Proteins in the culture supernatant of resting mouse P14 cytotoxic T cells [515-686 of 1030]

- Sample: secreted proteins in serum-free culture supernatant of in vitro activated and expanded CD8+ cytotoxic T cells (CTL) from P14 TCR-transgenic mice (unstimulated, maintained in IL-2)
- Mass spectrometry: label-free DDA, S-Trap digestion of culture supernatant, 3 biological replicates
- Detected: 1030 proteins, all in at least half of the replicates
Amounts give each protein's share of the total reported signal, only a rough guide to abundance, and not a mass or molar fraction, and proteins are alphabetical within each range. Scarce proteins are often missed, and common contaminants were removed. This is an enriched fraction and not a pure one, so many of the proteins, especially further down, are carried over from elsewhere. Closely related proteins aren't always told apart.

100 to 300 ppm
ADP-ribosylhydrolase ARH1 (Adprh) [P54923]; Aminoacyl tRNA synthase complex-interacting multifunctional protein 2 (Aimp2) [Q8R010]: usual location: cytoplasm and cytosol; B-cell receptor-associated protein 31 (Bcap31) [Q61335]: usual location: endoplasmic reticulum; Bcl-2-associated transcription factor 1 (Bclaf1) [Q8K019]: usual location: cytoplasm and nucleus; Mitotic checkpoint protein BUB3 (Bub3) [Q9WVA3]: usual location: nucleus and chromosome; Calmodulin-3 (Calm3/Calm2/Calm1) [P0DP28]: usual location: cytoplasm and cytoskeleton; Cullin-associated NEDD8-dissociated protein 1 (Cand1) [Q6ZQ38]: usual location: cytoplasm and nucleus; Charged multivesicular body protein 4b (Chmp4b) [Q9D8B3]: usual location: cytoplasm and cytosol; Exportin-2 (Cse1l) [Q9ERK4]: usual location: cytoplasm and nucleus; Cathepsin Z (Ctsz) [Q9WUU7]: usual location: lysosome; Aspartate--tRNA ligase, cytoplasmic (Dars1) [Q922B2]: usual location: cytoplasm; Eukaryotic translation initiation factor 1A, X-chromosomal (Eif1ax/Eif1a) [Q8BMJ3]: usual location: cytoplasm; Eukaryotic translation initiation factor 5B (Eif5b) [Q05D44]: usual location: cytoplasm; Elongin-B (Elob) [P62869]: usual location: nucleus; Glucose-6-phosphate 1-dehydrogenase X (G6pdx) [Q00612]: usual location: cytoplasm and cytosol; Glycine--tRNA ligase (Gars1) [Q9CZD3]: usual location: cytoplasm and mitochondrion; Guanylate-binding protein 7 (Gbp7) [Q91Z40]: usual location: cytoplasmic vesicle membrane; GTPase IMAP family member 9 (Gimap9) [G3X987]; Golgi-associated plant pathogenesis-related protein 1 (Glipr2) [Q9CYL5]: usual location: Golgi; Ganglioside GM2 activator (Gm2a) [Q60648]: usual location: lysosome; Heterogeneous nuclear ribonucleoprotein A0 (Hnrnpa0) [Q9CX86]: usual location: nucleus; Stress-70 protein, mitochondrial (Hspa9) [P38647]: usual location: mitochondrion and nucleus; Huntingtin-interacting protein K (Hypk) [Q9CR41]: usual location: nucleus and cytoplasm; Inositol-3-phosphate synthase 1 (Isyna1) [Q9JHU9]: usual location: cytoplasm; Inosine triphosphate pyrophosphatase (Itpa) [Q9D892]: usual location: cytoplasm; Cytosol aminopeptidase (Lap3) [Q9CPY7]: usual location: cytoplasm; Delta(14)-sterol reductase LBR (Lbr) [Q3U9G9]: usual location: nucleus and cytoplasm.
DNA replication licensing factor MCM3 (Mcm3) [P25206]: usual location: nucleus and chromosome; Protein LYRIC (Mtdh) [Q80WJ7]: usual location: endoplasmic reticulum and nucleus; Glycylpeptide N-tetradecanoyltransferase 1 (Nmt1) [O70310]: usual location: cytoplasm and cytosol; NPC intracellular cholesterol transporter 2 (Npc2) [Q9Z0J0]: usual location: secreted and endoplasmic reticulum; Obg-like ATPase 1 (Ola1) [Q9CZ30]: usual location: cytoplasm and nucleus; 28 kDa heat- and acid-stable phosphoprotein (Pdap1) [Q3UHX2]; PDZ and LIM domain protein 1 (Pdlim1) [O70400]: usual location: cytoplasm and cytoskeleton; Phosphoribosylformylglycinamidine synthase (Pfas) [Q5SUR0]: usual location: cytoplasm; Glycerol-3-phosphate phosphatase (Pgp) [Q8CHP8]; Serine/threonine-protein phosphatase 6 regulatory subunit 1 (Ppp6r1) [Q7TSI3]: usual location: cytoplasm; 26S proteasome regulatory subunit 8 (Psmc5) [P62196]: usual location: cytoplasm and nucleus; CapZ-interacting protein (Rcsd1) [Q3UZA1]; Oligoribonuclease, mitochondrial (Rexo2) [Q9D8S4]: usual location: mitochondrion and cytoplasm; Ribonuclease inhibitor (Rnh1) [Q91VI7]: usual location: cytoplasm and nucleus; Large ribosomal subunit protein eL37 (Rpl37) [Q9D823]: usual location: cytoplasm; Small ribosomal subunit protein uS10 (Rps20) [P60867]: usual location: cytoplasm; Septin-1 (Septin1) [P42209]: usual location: cytoplasm and cytoskeleton; Splicing factor 3A subunit 1 (Sf3a1) [Q8K4Z5]: usual location: nucleus; Swi5-dependent recombination DNA repair protein 1 homolog (Sfr1) [Q8BP27]: usual location: nucleus; Spectrin beta chain, non-erythrocytic 1 (Sptbn1) [Q62261]: usual location: cytoplasm and cytoskeleton; Serrate RNA effector molecule homolog (Srrt) [Q99MR6]: usual location: nucleus and nucleoplasm; Testin (Tes) [P47226]: usual location: cytoplasm and cell junction; Protein THEMIS (Themis) [Q8BGW0]: usual location: cytoplasm and nucleus; Transportin-1 (Tnpo1) [Q8BFY9]: usual location: cytoplasm and nucleus; Translin (Tsn) [Q62348]: usual location: cytoplasm and nucleus; Valine--tRNA ligase (Vars1) [Q9Z1Q9].

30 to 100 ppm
ATP-binding cassette sub-family E member 1 (Abce1) [P61222]: usual location: cytoplasm and mitochondrion; Acetyl-CoA acetyltransferase, cytosolic (Acat2) [Q8CAY6]: usual location: cytoplasm and cytosol; Proteasomal ubiquitin receptor ADRM1 (Adrm1) [Q9JKV1]: usual location: cytoplasm and nucleus; 4-trimethylaminobutyraldehyde dehydrogenase (Aldh9a1) [Q9JLJ2]: usual location: cytoplasm and cytosol; THO complex subunit 4 (Alyref/Alyref2) [O08583]: usual location: nucleus and cytoplasm; Annexin A5 (Anxa5) [P48036]; AP-1 complex subunit beta-1 (Ap1b1) [O35643]: usual location: cytoplasmic vesicle and clathrin-coated vesicle membrane; DNA repair nuclease/redox regulator APEX1 (Apex1) [P28352]: usual location: nucleus and nucleolus; Apoptosis inhibitor 5 (Api5) [O35841]: usual location: nucleus and cytoplasm; Rho GTPase-activating protein 1 (Arhgap1) [Q5FWK3]: usual location: cytoplasm; Rho guanine nucleotide exchange factor 6 (Arhgef6) [Q8K4I3]: usual location: cell projection and lamellipodium; E3 ubiquitin-protein ligase ARIH1 (Arih1) [Q9Z1K5]: usual location: cytoplasm and nucleus; V-type proton ATPase subunit B, brain isoform (Atp6v1b2) [P62814]: usual location: apical cell membrane and melanosome; F-actin-capping protein subunit alpha-2 (Capza2) [P47754]; Coiled-coil domain-containing protein 124 (Ccdc124) [Q9D8X2]: usual location: cytoplasm and cytoskeleton; Cyclin-dependent kinase 6 (Cdk6) [Q64261]: usual location: cytoplasm and nucleus; Cysteine and histidine-rich domain-containing protein 1 (Chordc1) [Q9D1P4]; Coatomer subunit beta' (Copb2) [O55029]: usual location: cytoplasm and cytosol; COP9 signalosome complex subunit 3 (Cops3) [O88543]: usual location: cytoplasm and nucleus; Cyclic AMP-responsive element-binding protein 1 (Creb1) [Q01147]: usual location: nucleus; Cleavage stimulation factor subunit 2 (Cstf2) [Q8BIQ5]: usual location: nucleus; ATP-dependent RNA helicase DDX19A (Ddx19a) [Q61655]: usual location: cytoplasm and nucleus; Protein DEK (Dek) [Q7TNV0]: usual location: nucleus; Dihydrolipoyl dehydrogenase, mitochondrial (Dld) [O08749]: usual location: mitochondrion and nucleus; DnaJ homolog subfamily C member 2 (Dnajc2) [P54103]: usual location: nucleus and cytoplasm.
DNA (cytosine-5)-methyltransferase 1 (Dnmt1) [P13864]: usual location: nucleus and cytoplasm; Translation initiation factor eIF2B subunit epsilon (Eif2b5) [Q8CHW4]: usual location: cytoplasm and cytosol; Eukaryotic translation initiation factor 4 gamma 1 (Eif4g1) [Q6NZJ6]: usual location: cytoplasm and nucleus; Engulfment and cell motility protein 1 (Elmo1) [Q8BPU7]: usual location: cytoplasm and cell membrane; RNA-binding protein EWS (Ewsr1) [Q61545]: usual location: nucleus and cytoplasm; Protein FAM136A (Fam136a) [Q9CR98]; Fumarate hydratase, mitochondrial (Fh) [P97807]: usual location: mitochondrion and cytoplasm; Fibronectin (Fn1) [P11276]: usual location: secreted and extracellular space; Guanylate-binding protein 2 (Gbp2) [Q9Z0E6]: usual location: cytoplasmic vesicle membrane and Golgi; GRB2-related adaptor protein 2 (Grap2) [O89100]: usual location: nucleus and cytoplasm; Glutathione reductase, mitochondrial (Gsr) [P47791]: usual location: mitochondrion and cytoplasm; Host cell factor 1 (Hcfc1) [Q61191]: usual location: nucleus and cytoplasm; Non-histone chromosomal protein HMG-14 (Hmgn1) [P18608]: usual location: nucleus and cytoplasm; DNA-binding protein Ikaros (Ikzf1) [Q03267]: usual location: nucleus and cytoplasm; Jupiter microtubule associated homolog 2 (Jpt2) [Q6PGH2]: usual location: cytoplasm and nucleus; Junction plakoglobin (Jup) [Q02257]: usual location: cell junction and adherens junction; Kinesin-1 heavy chain (Kif5b) [Q61768]: usual location: cytoplasm and cytoskeleton; Lymphocyte activation gene 3 protein (Lag3) [Q61790]: usual location: cell membrane and secreted; La-related protein 1 (Larp1) [Q6ZQ58]: usual location: cytoplasm and cytoplasmic granule; Prelamin-A/C (Lmna) [P48678]: usual location: nucleus and nucleoplasm; Putative RNA-binding protein Luc7-like 2 (Luc7l2) [Q7TNC4]: usual location: nucleus and nucleoplasm; Acyl-protein thioesterase 2 (Lypla2) [Q9WTL7]: usual location: cytoplasm; Core histone macro-H2A.1 (Macroh2a1) [Q9QZQ8]: usual location: nucleus and chromosome; Microtubule-associated protein RP/EB family member 1 (Mapre1) [Q61166]: usual location: cytoplasm and cytoskeleton; Methionine--tRNA ligase, cytoplasmic (Mars1) [Q68FL6]: usual location: cytoplasm and cytosol.
S-adenosylmethionine synthase isoform type-2 (Mat2a) [Q3THS6]; DNA replication licensing factor MCM7 (Mcm7) [Q61881]: usual location: nucleus and chromosome; Protein MIX23 (Mix23) [Q8R3Q6]; Methylthioribose-1-phosphate isomerase (Mri1) [Q9CQT1]: usual location: cytoplasm and nucleus; Metallothionein-3 (Mt3) [P28184]; N-acetylneuraminate-9-phosphate synthase (Nans) [Q99J77]: usual location: cytoplasm; Nucleosome assembly protein 1-like 4 (Nap1l4) [Q78ZA7]: usual location: nucleus and cytoplasm; NudC domain-containing protein 2 (Nudcd2) [Q9CQ48]: usual location: chromosome and centromere; Osteoclast-stimulating factor 1 (Ostf1) [Q62422]: usual location: cytoplasm; Polyadenylate-binding protein 1 (Pabpc1) [P29341]: usual location: cytoplasm and stress granule; Platelet-activating factor acetylhydrolase IB subunit beta (Pafah1b1) [P63005]: usual location: cytoplasm and cytoskeleton; Sister chromatid cohesion protein PDS5 homolog A (Pds5a) [Q6A026]: usual location: nucleus; Prefoldin subunit 1 (Pfdn1) [Q9CWM4]; Prefoldin subunit 2 (Pfdn2) [O70591]: usual location: nucleus and cytoplasm; 6-phosphogluconolactonase (Pgls) [Q9CQ60]: usual location: cytoplasm; Inorganic pyrophosphatase (Ppa1) [Q9D819]: usual location: cytoplasm; Serine/threonine-protein phosphatase 4 regulatory subunit 3A (Ppp4r3a/Ppp4r3b) [Q6P2K6]: usual location: cytoplasm and cytoskeleton; cAMP-dependent protein kinase type I-alpha regulatory subunit (Prkar1a) [Q9DBC7]: usual location: cell membrane; Pre-mRNA-processing factor 19 (Prpf19) [Q99KP6]: usual location: nucleus and nucleoplasm; Prosaposin (Psap) [Q61207]: usual location: secreted and lysosome; 26S proteasome regulatory subunit 4 (Psmc1) [P62192]: usual location: cytoplasm and nucleus; 26S proteasome regulatory subunit 6A (Psmc3) [O88685]: usual location: cytoplasm and nucleus; 26S proteasome regulatory subunit 6B (Psmc4) [P54775]: usual location: cytoplasm and nucleus; 26S proteasome regulatory subunit 10B (Psmc6) [P62334]: usual location: cytoplasm and nucleus; Polypyrimidine tract-binding protein 1 (Ptbp1) [P17225]: usual location: nucleus.
Glycogen phosphorylase, brain form (Pygb) [Q8CI94]; Dihydropteridine reductase (Qdpr) [Q8BVI4]; Ras-related protein Rab-11B (Rab11b/Rab11a) [P46638]: usual location: recycling endosome membrane and cytoplasmic vesicle; Ras-related protein Rab-1A (Rab1a) [P62821]: usual location: Golgi and endoplasmic reticulum; Ran-binding protein 3 (Ranbp3) [Q9CT10]: usual location: cytoplasm and nucleus; Aminopeptidase B (Rnpep) [Q8VCT3]: usual location: secreted; Replication protein A 70 kDa DNA-binding subunit (Rpa1) [Q8VEE4]: usual location: nucleus and pml body; Small ribosomal subunit protein eS17 (Rps17) [P63276]: usual location: cytoplasm and nucleus; Ribosomal L1 domain-containing protein 1 (Rsl1d1) [Q8BVY0]: usual location: nucleus and nucleolus; RNA transcription, translation and transport factor protein (RTRAF) [Q9CQE8]: usual location: nucleus and cytoplasm; RuvB-like 1 (Ruvbl1) [P60122]: usual location: nucleus and nucleoplasm; RuvB-like 2 (Ruvbl2) [Q9WTM5]: usual location: nucleus and nucleoplasm; Histone deacetylase complex subunit SAP18 (Sap18) [O55128]: usual location: nucleus and cytoplasm; Vesicle-trafficking protein SEC22b (Sec22b) [O08547]: usual location: endoplasmic reticulum and Golgi; Small EDRK-rich factor 2 (Serf2) [P84102]; Splicing factor 3B subunit 3 (Sf3b3) [Q921M3]: usual location: nucleus; Small glutamine-rich tetratricopeptide repeat-containing protein alpha (Sgta) [Q8BJU0]: usual location: cytoplasm and nucleus; SH3 domain-containing kinase-binding protein 1 (Sh3kbp1) [Q8R550]: usual location: cytoplasm and cytoskeleton; Serine hydroxymethyltransferase, cytosolic (Shmt1) [P50431]: usual location: cytoplasm; S-phase kinase-associated protein 1 (Skp1) [Q9WTX5]; U2 small nuclear ribonucleoprotein A' (Snrpa1) [P57784]: usual location: nucleus; U2 small nuclear ribonucleoprotein B'' (Snrpb2) [Q9CQI7]: usual location: nucleus; Small nuclear ribonucleoprotein F (Snrpf) [P62307]: usual location: cytoplasm and cytosol; Sorting nexin-12 (Snx12) [O70493]: usual location: membrane; Osteopontin (Spp1) [P10923]: usual location: secreted.
Spectrin alpha chain, non-erythrocytic 1 (Sptan1) [P16546]: usual location: cytoplasm and cytoskeleton; Signal recognition particle 14 kDa protein (Srp14) [P16254]: usual location: cytoplasm; Serine/arginine repetitive matrix protein 1 (Srrm1) [Q52KI8]: usual location: nucleus; Serine/arginine repetitive matrix protein 2 (Srrm2) [Q8BTI8]: usual location: nucleus; Serine/arginine-rich splicing factor 4 (Srsf4) [Q8VE97]: usual location: nucleus; Signal transducer and activator of transcription 5B (Stat5b) [P42232]: usual location: cytoplasm and nucleus; Tubulin-specific chaperone D (Tbcd) [Q8BYA0]: usual location: cell junction and tight junction; Transcription elongation regulator 1 (Tcerg1) [Q8CGF7]: usual location: nucleus; Transferrin receptor protein 1 (Tfrc) [Q62351]: usual location: cell membrane and melanosome; T-cell-specific guanine nucleotide triphosphate-binding protein 1 (Tgtp1/Tgtp2) [Q62293]: usual location: cytoplasm and endoplasmic reticulum; Thyroid hormone receptor-associated protein 3 (Thrap3) [Q569Z6]: usual location: nucleus and nucleoplasm; THUMP domain-containing protein 1 (Thumpd1) [Q99J36]; Ubiquitin carboxyl-terminal hydrolase isozyme L5 (Uchl5) [Q9WUP7]: usual location: cytoplasm and nucleus; Vasodilator-stimulated phosphoprotein (Vasp) [P70460]: usual location: cytoplasm and cytoskeleton; Actin nucleation-promoting factor WAS (Was) [P70315]: usual location: cytoplasm and cytoskeleton; Exportin-1 (Xpo1) [Q6P5F9]: usual location: cytoplasm and nucleus; Y-box-binding protein 3 (Ybx3) [Q9JKB3]: usual location: cytoplasm and nucleus; Zinc finger Ran-binding domain-containing protein 2 (Zranb2) [Q9R020]: usual location: nucleus; Zyxin (Zyx) [Q62523]: usual location: cytoplasm and cytoskeleton.